# PC 52:5

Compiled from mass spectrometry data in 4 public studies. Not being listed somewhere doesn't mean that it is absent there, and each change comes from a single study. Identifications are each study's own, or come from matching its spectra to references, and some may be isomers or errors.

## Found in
- basal ganglia (Mus musculus) [2 studies]
- cerebellum (Mus musculus) [2 studies]
- cerebral cortex (Mus musculus) [2 studies]
- hippocampus (Mus musculus) [2 studies]
- hypothalamus (Mus musculus) [2 studies]
- medulla (Mus musculus) [2 studies]
- midbrain (Mus musculus) [2 studies]
- olfactory bulb (Mus musculus) [2 studies]
- pons (Mus musculus) [2 studies]
- thalamus (Mus musculus) [2 studies]
- RCC4 cells (Homo sapiens) [1 study]
- brain (Mus musculus) [1 study]
- eye (Mus musculus) [1 study]

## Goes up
- Fads2 knockout vs wild type, in brain of 8-10 week old male C57BL/6J mice: 1.9× (n=3)

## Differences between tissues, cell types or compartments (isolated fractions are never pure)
- cerebellum vs cerebral cortex, in brain regions of 92-week-old wild-type C57BL/6N mice: 1.9× lower (n=16)